## Rattus norvegicus Igf2bp1 Insulin-like growth factor 2 mRNA-binding protein 1

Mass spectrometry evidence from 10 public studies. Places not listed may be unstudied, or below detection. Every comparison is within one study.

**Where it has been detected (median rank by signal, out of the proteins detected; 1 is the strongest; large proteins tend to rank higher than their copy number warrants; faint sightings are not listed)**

• heart primordium: #60 of 7200 (1 study)
• primitive heart tube: #120 of 7100 (1 study)
• cardiomyocytes: #700 of 4000 (3 studies, 620 to 1800)
• R28 cells: #970 of 4200 (1 study)
• atrial cardiomyocytes: #1500 of 4400 (1 study)
• cardiomyocyte-neuron co-culture: #1700 of 2500 (1 study)
• testis: #3300 of 5600 (1 study)

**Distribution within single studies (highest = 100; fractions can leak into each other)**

• tumor cell spheroids 100, angiotumoroids 86

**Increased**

• angiotumoroids of primary rat breast tumor cells co-cultured with adipose-derived microvascular fragments in low-attachment culture vs spheroids of rat adipose-derived microvascular fragments grown in low-attachment culture | angiotumoroid (tumor cells plus microvascular fragments) vs microvascular fragment spheroid | quantified only in Angiotumoroid (n=4)
• membrane-enriched fraction of rat L6 myoblast cell line differentiated into myotubes | 7-day myotubes vs undifferentiated myoblasts | 1.4-fold (n=3)